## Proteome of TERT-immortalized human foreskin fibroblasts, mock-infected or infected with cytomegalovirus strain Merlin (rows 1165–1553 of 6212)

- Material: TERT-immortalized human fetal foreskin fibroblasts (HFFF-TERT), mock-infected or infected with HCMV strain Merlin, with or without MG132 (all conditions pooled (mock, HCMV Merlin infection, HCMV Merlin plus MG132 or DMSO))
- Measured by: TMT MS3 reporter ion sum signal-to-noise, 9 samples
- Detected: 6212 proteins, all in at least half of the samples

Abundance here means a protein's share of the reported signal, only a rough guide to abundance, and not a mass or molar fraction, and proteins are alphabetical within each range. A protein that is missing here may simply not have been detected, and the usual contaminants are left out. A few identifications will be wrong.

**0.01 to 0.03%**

| gene | organism |
| --- | --- |
| ACAD9 | Homo sapiens |
| ACAP2 | Homo sapiens |
| ACOT7 | Homo sapiens |
| ACOT9 | Homo sapiens |
| ACSL4 | Homo sapiens |
| ACTBL2 | Homo sapiens |
| ACTR1B | Homo sapiens |
| ADA | Homo sapiens |
| ADGRE5 | Homo sapiens |
| ADK | Homo sapiens |
| AGK | Homo sapiens |
| AKAP8 | Homo sapiens |
| ALDH1A1 | Homo sapiens |
| ALDH4A1 | Homo sapiens |
| AMPD2 | Homo sapiens |
| ANKHD1 | Homo sapiens |
| ANO6 | Homo sapiens |
| API5 | Homo sapiens |
| APPL2 | Homo sapiens |
| AQR | Homo sapiens |
| ARF3 | Homo sapiens |
| ARF4 | Homo sapiens |
| ARFGEF1 | Homo sapiens |
| ARHGAP1 | Homo sapiens |
| ARHGEF17 | Homo sapiens |
| ARL8B | Homo sapiens |
| ARMC8 | Homo sapiens |
| ARPC1B | Homo sapiens |
| ARPC5 | Homo sapiens |
| ARSB | Homo sapiens |
| ASAP1 | Homo sapiens |
| ASH2L | Homo sapiens |
| ATAD3A | Homo sapiens |
| ATP5F1C | Homo sapiens |
| ATP5PO | Homo sapiens |
| ATP6V1A | Homo sapiens |
| ATP6V1C1 | Homo sapiens |
| ATP6V1E1 | Homo sapiens |
| ATRX | Homo sapiens |
| ATXN2 | Homo sapiens |
| BAG2 | Homo sapiens |
| BASP1 | Homo sapiens |
| BGN | Homo sapiens |
| BICD2 | Homo sapiens |
| BIN1 | Homo sapiens |
| BMP2K | Homo sapiens |
| BRD4 | Homo sapiens |
| BRIX1 | Homo sapiens |
| BSG | Homo sapiens |
| BZW2 | Homo sapiens |
| CAMK2D | Homo sapiens |
| CAPZA2 | Homo sapiens |
| CBX5 | Homo sapiens |
| CCDC93 | Homo sapiens |
| CCN1 | Homo sapiens |
| CD2AP | Homo sapiens |
| CDC23 | Homo sapiens |
| CDC73 | Homo sapiens |
| CDH11 | Homo sapiens |
| CDH13 | Homo sapiens |
| CENPF | Homo sapiens |
| CHAMP1 | Homo sapiens |
| CHD1 | Homo sapiens |
| CHD2 | Homo sapiens |
| CHERP | Homo sapiens |
| CHORDC1 | Homo sapiens |
| CIAPIN1 | Homo sapiens |
| CLUH | Homo sapiens |
| CNDP2 | Homo sapiens |
| COBLL1 | Homo sapiens |
| COG1 | Homo sapiens |
| COG2 | Homo sapiens |
| COG7 | Homo sapiens |
| CORO1B | Homo sapiens |
| COX4I1 | Homo sapiens |
| CPD | Homo sapiens |
| CRAT | Homo sapiens |
| CRNKL1 | Homo sapiens |
| CRYZ | Homo sapiens |
| CSK | Homo sapiens |
| CSNK2A1 | Homo sapiens |
| CSTF2T | Homo sapiens |
| CSTF3 | Homo sapiens |
| CTNNBL1 | Homo sapiens |
| CTSA | Homo sapiens |
| CYFIP1 | Homo sapiens |
| CYP51A1 | Homo sapiens |
| DAB2 | Homo sapiens |
| DBP | Human cytomegalovirus |
| DCTN2 | Homo sapiens |
| DDOST | Homo sapiens |
| DDX18 | Homo sapiens |
| DDX19B | Homo sapiens |
| DDX27 | Homo sapiens |
| DDX41 | Homo sapiens |
| DDX56 | Homo sapiens |
| DERA | Homo sapiens |
| DES | Homo sapiens |
| DHRS7 | Homo sapiens |
| DHX38 | Homo sapiens |
| DHX8 | Homo sapiens |
| DICER1 | Homo sapiens |
| DIP2B | Homo sapiens |
| DKC1 | Homo sapiens |
| DLG1 | Homo sapiens |
| DNAJB11 | Homo sapiens |
| DNAJC10 | Homo sapiens |
| DNAJC7 | Homo sapiens |
| DNAJC8 | Homo sapiens |
| DNM2 | Homo sapiens |
| DNMBP | Homo sapiens |
| DRG1 | Homo sapiens |
| DTYMK | Homo sapiens |
| EBNA1BP2 | Homo sapiens |
| ECI2 | Homo sapiens |
| EDF1 | Homo sapiens |
| EFL1 | Homo sapiens |
| EHHADH | Homo sapiens |
| EIF2AK2 | Homo sapiens |
| EIF3F | Homo sapiens |
| EIF3H | Homo sapiens |
| EIF3J | Homo sapiens |
| ELAC2 | Homo sapiens |
| ELP1 | Homo sapiens |
| EMC1 | Homo sapiens |
| EML4 | Homo sapiens |
| ENO2 | Homo sapiens |
| ERAP2 | Homo sapiens |
| ERBIN | Homo sapiens |
| ERLEC1 | Homo sapiens |
| ERLIN2 | Homo sapiens |
| EXOC2 | Homo sapiens |
| EXOC3 | Homo sapiens |
| EXOC4 | Homo sapiens |
| EXOC5 | Homo sapiens |
| EXOC6B | Homo sapiens |
| FADS2 | Homo sapiens |
| FAM50A | Homo sapiens |
| FAP | Homo sapiens |
| FDFT1 | Homo sapiens |
| FECH | Homo sapiens |
| FEN1 | Homo sapiens |
| FTO | Homo sapiens |
| FYTTD1 | Homo sapiens |
| GAK | Homo sapiens |
| GALNT5 | Homo sapiens |
| gB | Human cytomegalovirus |
| GFM1 | Homo sapiens |
| GIGYF2 | Homo sapiens |
| GLB1 | Homo sapiens |
| GLO1 | Homo sapiens |
| GNB2 | Homo sapiens |
| GOLGA1 | Homo sapiens |
| GOLGA2 | Homo sapiens |
| GOT1 | Homo sapiens |
| GPX8 | Homo sapiens |
| GRPEL1 | Homo sapiens |
| GRSF1 | Homo sapiens |
| GSTM2 | Homo sapiens |
| GSTM3 | Homo sapiens |
| GTF3C1 | Homo sapiens |
| H1-3 | Homo sapiens |
| H1-5 | Homo sapiens |
| HDAC2 | Homo sapiens |
| HERC4 | Homo sapiens |
| HEXA | Homo sapiens |
| HIBCH | Homo sapiens |
| HMGCS1 | Homo sapiens |
| HMOX2 | Homo sapiens |
| HNRNPH3 | Homo sapiens |
| HSD17B10 | Homo sapiens |
| HSD17B11 | Homo sapiens |
| HSPA4L | Homo sapiens |
| IDH3B | Homo sapiens |
| IMPDH1 | Homo sapiens |
| IPO9 | Homo sapiens |
| IST1 | Homo sapiens |
| ITGA11 | Homo sapiens |
| ITSN1 | Homo sapiens |
| KIFBP | Homo sapiens |
| KNTC1 | Homo sapiens |
| LAMA4 | Homo sapiens |
| LAMP1 | Homo sapiens |
| LARP7 | Homo sapiens |
| LIG3 | Homo sapiens |
| LMCD1 | Homo sapiens |
| LYAR | Homo sapiens |
| LYN | Homo sapiens |
| MAN2B1 | Homo sapiens |
| MAPK1 | Homo sapiens |
| ME1 | Homo sapiens |
| MESD | Homo sapiens |
| METAP1 | Homo sapiens |
| METAP2 | Homo sapiens |
| MICAL1 | Homo sapiens |
| MINK1 | Homo sapiens |
| MMUT | Homo sapiens |
| MOGS | Homo sapiens |
| MON2 | Homo sapiens |
| MPI | Homo sapiens |
| MTHFD2 | Homo sapiens |
| MYDGF | Homo sapiens |
| MYO1D | Homo sapiens |
| NAE1 | Homo sapiens |
| NAGK | Homo sapiens |
| NAP1L4 | Homo sapiens |
| NAPA | Homo sapiens |
| NCBP1 | Homo sapiens |
| NDUFV2 | Homo sapiens |
| NEK9 | Homo sapiens |
| NIPBL | Homo sapiens |
| NIT2 | Homo sapiens |
| NKRF | Homo sapiens |
| NLN | Homo sapiens |
| NMT1 | Homo sapiens |
| NOTCH2 | Homo sapiens |
| NPLOC4 | Homo sapiens |
| NQO1 | Homo sapiens |
| NRDC | Homo sapiens |
| NRP1 | Homo sapiens |
| NSDHL | Homo sapiens |
| NUP205 | Homo sapiens |
| NUP50 | Homo sapiens |
| NUTF2 | Homo sapiens |
| NXF1 | Homo sapiens |
| PACSIN2 | Homo sapiens |
| PAF1 | Homo sapiens |
| PARP4 | Homo sapiens |
| PBXIP1 | Homo sapiens |
| PCNT | Homo sapiens |
| PDIA5 | Homo sapiens |
| PDLIM4 | Homo sapiens |
| PDLIM5 | Homo sapiens |
| PDXK | Homo sapiens |
| PES1 | Homo sapiens |
| PFDN5 | Homo sapiens |
| PFKM | Homo sapiens |
| PGM2 | Homo sapiens |
| PGRMC2 | Homo sapiens |
| PHB1 | Homo sapiens |
| PHF3 | Homo sapiens |
| PI4K2A | Homo sapiens |
| PIK3C2A | Homo sapiens |
| PMPCA | Homo sapiens |
| POGLUT2 | Homo sapiens |
| POLDIP3 | Homo sapiens |
| POLR1A | Homo sapiens |
| POLR3A | Homo sapiens |
| POR | Homo sapiens |
| PPID | Homo sapiens |
| PPIL4 | Homo sapiens |
| PPM1G | Homo sapiens |
| PPP1R10 | Homo sapiens |
| PRDX2 | Homo sapiens |
| PRKAA1 | Homo sapiens |
| PRPH | Homo sapiens |
| PRRC2B | Homo sapiens |
| PSMA3 | Homo sapiens |
| PSMA5 | Homo sapiens |
| PSMB7 | Homo sapiens |
| PSMD4 | Homo sapiens |
| PSMD8 | Homo sapiens |
| PSME4 | Homo sapiens |
| PUS7 | Homo sapiens |
| PWP2 | Homo sapiens |
| PYCR2 | Homo sapiens |
| RAB3GAP1 | Homo sapiens |
| RAD23B | Homo sapiens |
| RAN | Homo sapiens |
| RANBP1 | Homo sapiens |
| RAPH1 | Homo sapiens |
| RB1CC1 | Homo sapiens |
| RBBP6 | Homo sapiens |
| RBM12 | Homo sapiens |
| RBM19 | Homo sapiens |
| RBM26 | Homo sapiens |
| RCC2 | Homo sapiens |
| REEP5 | Homo sapiens |
| RHOC | Homo sapiens |
| RIF1 | Homo sapiens |
| RNF40 | Homo sapiens |
| RNH1 | Homo sapiens |
| RPL12 | Homo sapiens |
| RPL15 | Homo sapiens |
| RPL22 | Homo sapiens |
| RPL29 | Homo sapiens |
| RPL30 | Homo sapiens |
| RPS20 | Homo sapiens |
| RPS24 | Homo sapiens |
| RPS25 | Homo sapiens |
| RTN4 | Homo sapiens |
| S100A10 | Homo sapiens |
| SAFB | Homo sapiens |
| SAR1B | Homo sapiens |
| SCCPDH | Homo sapiens |
| SCPEP1 | Homo sapiens |
| SDF4 | Homo sapiens |
| SEC61A1 | Homo sapiens |
| SERPINB6 | Homo sapiens |
| SERPINE1 | Homo sapiens |
| SET | Homo sapiens |
| SF1 | Homo sapiens |
| SGCD | Homo sapiens |
| SGPL1 | Homo sapiens |
| SH3KBP1 | Homo sapiens |
| SH3PXD2B | Homo sapiens |
| SIPA1L1 | Homo sapiens |
| SLC12A4 | Homo sapiens |
| SLC25A12 | Homo sapiens |
| SLMAP | Homo sapiens |
| SLTM | Homo sapiens |
| SMC6 | Homo sapiens |
| SNRPA1 | Homo sapiens |
| SNRPB2 | Homo sapiens |
| SNW1 | Homo sapiens |
| SNX6 | Homo sapiens |
| SPARC | Homo sapiens |
| SPATS2L | Homo sapiens |
| SPCS3 | Homo sapiens |
| SPEN | Homo sapiens |
| SQLE | Homo sapiens |
| SRM | Homo sapiens |
| SRPRB | Homo sapiens |
| SRSF4 | Homo sapiens |
| SSBP1 | Homo sapiens |
| STAG2 | Homo sapiens |
| STAM | Homo sapiens |
| STAT2 | Homo sapiens |
| STAU1 | Homo sapiens |
| STK3 | Homo sapiens |
| STXBP3 | Homo sapiens |
| SUCLA2 | Homo sapiens |
| SUCLG1 | Homo sapiens |
| SUN1 | Homo sapiens |
| SUN2 | Homo sapiens |
| TBCE | Homo sapiens |
| TBRG4 | Homo sapiens |
| TDRD7 | Homo sapiens |
| TFIP11 | Homo sapiens |
| THOC2 | Homo sapiens |
| THOC5 | Homo sapiens |
| TICAM2 | Homo sapiens |
| TJP2 | Homo sapiens |
| TM9SF3 | Homo sapiens |
| TM9SF4 | Homo sapiens |
| TMED10 | Homo sapiens |
| TMF1 | Homo sapiens |
| TOM1L2 | Homo sapiens |
| TPX2 | Homo sapiens |
| TRAPPC8 | Homo sapiens |
| TRIM3 | Homo sapiens |
| TRIP12 | Homo sapiens |
| TRIP6 | Homo sapiens |
| TRMT10C | Homo sapiens |
| TTC17 | Homo sapiens |
| TUBA1C | Homo sapiens |
| TUBB2A | Homo sapiens |
| TUBGCP2 | Homo sapiens |
| TXNDC12 | Homo sapiens |
| U2AF2 | Homo sapiens |
| UBAP2L | Homo sapiens |
| UBE2N | Homo sapiens |
| UBE2V1 | Homo sapiens |
| UFD1 | Homo sapiens |
| UL48 | Human cytomegalovirus |
| UL97 | Human cytomegalovirus |
| UQCRC1 | Homo sapiens |
| US24 | Human cytomegalovirus |
| USP11 | Homo sapiens |
| USP4 | Homo sapiens |
| USP8 | Homo sapiens |
| VAPB | Homo sapiens |
| VASP | Homo sapiens |
| VPS18 | Homo sapiens |
| VPS41 | Homo sapiens |
| VPS50 | Homo sapiens |
| VPS53 | Homo sapiens |
| VWA8 | Homo sapiens |
| WDR70 | Homo sapiens |
| WNT5A | Homo sapiens |
| XAB2 | Homo sapiens |
| XPO7 | Homo sapiens |
| YTHDF3 | Homo sapiens |
| YWHAB | Homo sapiens |
| YWHAH | Homo sapiens |
| ZC3H11A | Homo sapiens |
| ZC3H15 | Homo sapiens |
| ZNF326 | Homo sapiens |
| ZNFX1 | Homo sapiens |